## Mus musculus Ifi27l2b (Interferon alpha-inducible protein 27-like protein 2B)

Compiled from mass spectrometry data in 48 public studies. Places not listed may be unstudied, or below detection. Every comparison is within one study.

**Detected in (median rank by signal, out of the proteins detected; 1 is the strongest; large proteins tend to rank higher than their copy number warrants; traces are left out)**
intestine: no. 900 of 7600 (3 studies, 300 to 1100)
jejunum: no. 1200 of 5400 (3 studies, 700 to 3700)
intestinal epithelial cells: no. 1600 of 7300 (1 study)
colon epithelium (Mus musculus with Citrobacter rodentium): no. 1500 of 6300 (1 study)
colon epithelial cells: no. 1600 of 6800 (3 studies, 1100 to 1800)
small intestine epithelium: no. 1700 of 4200 (2 studies, 1500 to 2000)
colon: no. 2500 of 7500 (5 studies, 1400 to 3900)
intestinal organoids: no. 2100 of 4600 (3 studies, 1000 to 2700)
hepatocytes: no. 2300 of 5300 (2 studies, 1900 to 2700)
Paneth cells: no. 2200 of 4600 (1 study)
Paneth cells (Mus musculus with Salmonella enterica): no. 2400 of 4600 (1 study)
cecum: no. 2500 of 4200 (1 study)
Hepa 1-6 cells: no. 3100 of 6100 (2 studies, 2600 to 3500)
ileum: no. 3200 of 6100 (1 study)
stomach: no. 4100 of 8000 (2 studies, 3900 to 4400)
small intestine: no. 3800 of 6900 (1 study)
liver: no. 3700 of 5800 (10 studies, middle half 3600 to 4000)
proximal colon: no. 4100 of 5900 (1 study)

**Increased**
cultured Kras-driven mouse cancer cells (PMXS vector control line); 24 h starvation vs untreated: 1.6-fold (n=3)
primary hepatocytes isolated from mouse liver, cultured; Lrrc58 siRNA A vs scramble siRNA: 1.4-fold (n=5)
primary hepatocytes isolated from mouse liver, cultured; Lrrc58 siRNA B vs scramble siRNA: 1.4-fold (n=5)
mini-gut organoids grown from mouse Lgr5+ intestinal stem cells in Matrigel; differentiated enterocyte-like state (Wnt inhibition with IWP-2) vs crypt-like state (Wnt stimulation with CHIR99021): 2.7-fold (n=3)
mini-gut organoids grown in Matrigel from mouse Lgr5+ intestinal stem cells; differentiated (Wnt inhibition, IWP-2) vs crypt-like (Wnt stimulation, CHIR99021): 2.8-fold (n=3)
mitochondria isolated from liver of adult C3H/HeJ mice; DEN-induced tumor vs saline-treated liver: 76-fold (n=8)
mitochondria isolated from liver of adult C3H/HeJ mice; DEN-induced tumor vs nontumor tissue of DEN-treated mice: 14-fold (n=9)
liver of mice; CDAHFD vs regular chow: 3.8-fold (n=6)
liver of mice fed a choline-deficient, L-amino acid-defined, high-fat diet; CGI-58 ASO vs control ASO, both on CDAHFD: 2-fold (n=6)
liver of male C57BL/6 mice; CCl4 vs olive oil control: 4.3-fold (n=3)
livers of adult female mice after 24 h fasting; hepatocyte Tsc1 knockout with RagA GTP vs wild type: 3-fold (n=4)
liver of mice; liver-specific Lonp1 knockout vs wild type: 1.9-fold (n=3)
cytoplasmic fraction of livers from 3-month-old C57BL/6 mice; hepatocyte-specific Atg7 knockout vs control: 6.6-fold
cytoplasmic fraction of livers from 3-month-old C57BL/6 mice; hepatocyte Atg7 knockout with p62 S351A vs control: 21-fold
cytoplasmic fraction of livers from 3-month-old C57BL/6 mice; hepatocyte Atg7 knockout with p62 T352A vs control: 16-fold
liver of adult male CD2F1 mice; C26 tumour-bearing cachexia vs PBS control, both vehicle-treated: quantified only in cachexia vehicle (n=4)
liver of adult male mice; fast food-mimicking diet vs low-fat diet, both at 22 °C for 24 weeks: 5.9-fold (n=6)
liver of mice; high-fat diet vs normal chow diet: 7.7-fold (n=8)
small intestinal crypts of young mice; dietary restriction vs ad libitum feeding: 1.5-fold (n=4)

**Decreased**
liver of male C57BL/6 mice; NPLC0393 vs no NPLC0393, both with CCl4: 2.9-fold (n=3)
liver of mice; treadmill exercise training vs sedentary, both on a high-fat diet: 3.3-fold (n=8)
conditioned medium of cultured pancreatic cancer cells derived from KPCP mouse tumors; BB94 vs DMSO: 2.2-fold (n=3)